## Sus scrofa VAPA, VAMP associated protein A

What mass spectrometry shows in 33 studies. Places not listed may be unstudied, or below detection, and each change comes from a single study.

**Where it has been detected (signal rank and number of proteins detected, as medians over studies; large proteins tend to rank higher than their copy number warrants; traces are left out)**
- sperm | no. 97 of 1700 (1 study)
- fermented sausage (Sus scrofa with Lactococcus lactis) | no. 110 of 1900 (1 study)
- pancreatic ductal organoids | no. 390 of 8300 (1 study)
- skeletal muscle | no. 160 of 780 (1 study)
- sperm | no. 250 of 1500 (2 studies, 130 to 380)
- longissimus dorsi muscle | no. 510 of 5100 (1 study)
- duodenum | no. 430 of 3500 (1 study)
- lung | no. 570 of 6100 (1 study)
- pancreas | no. 610 of 6500 (2 studies, 400 to 820)
- cecum | no. 540 of 3500 (1 study)
- heart left ventricle | no. 460 of 2400 (2 studies, 440 to 490)
- caudate nucleus | no. 720 of 5100 (1 study)
- jejunum | no. 600 of 3500 (1 study)
- cerebral cortex | no. 710 of 4600 (1 study)
- heart | no. 520 of 2400 (1 study)
- ileum | no. 640 of 3300 (1 study)
- skeletal muscle | no. 490 of 1900 (2 studies, 350 to 620)
- stomach pylorus | no. 620 of 3000 (1 study)
- IPEC-J2 cells (Sus scrofa with Salmonella enterica) | no. 560 of 2100 (1 study)
- endometrium | no. 910 of 5100 (1 study)
- IPEC-J2 cells | no. 610 of 2000 (1 study)
- vocal fold | no. 580 of 1600 (1 study)
- proximal colon | no. 870 of 3500 (1 study)
- distal colon | no. 880 of 3200 (1 study)
- pituitary gland | no. 1300 of 6400 (1 study)
- kidney | no. 990 of 3300 (1 study)
- stomach fundus | no. 860 of 2400 (1 study)
- heart | no. 680 of 1400 (1 study)
- liver | no. 1200 of 3700 (2 studies, 1100 to 1200)
- glomerulus | no. 740 of 1400 (1 study)
- lung | no. 1400 of 4600 (1 study)
- small intestine submucosa | no. 740 of 1300 (1 study)
- granulosa cells | no. 1200 of 3100 (1 study)
- lung lower lobe | no. 1200 of 3200 (1 study)
- anterior pituitary cells | no. 1800 of 6400 (1 study)
- airway leukocytes | no. 1100 of 2400 (1 study)
- lung upper lobe | no. 1300 of 2900 (1 study)

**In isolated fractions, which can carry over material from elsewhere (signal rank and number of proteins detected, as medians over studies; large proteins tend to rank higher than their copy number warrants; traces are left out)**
- artery, decellularized extracellular matrix | no. 150 of 2400 (1 study)
- kidney, cytosol | no. 300 of 1600 (1 study)
- liver, cytosol | no. 280 of 1300 (1 study)
- gastric parietal cells, stimulation-associated vesicles | no. 600 of 2400 (1 study)

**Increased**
- 6 months vs 0 months old, large-body Lijiang pigs [longissimus dorsi muscle of large-body Lijiang pigs]: 2-fold (n=3)
- 6 months vs 0 months old, small-body Lijiang pigs [longissimus dorsi muscle of small-body Lijiang pigs]: 1.9-fold (n=3)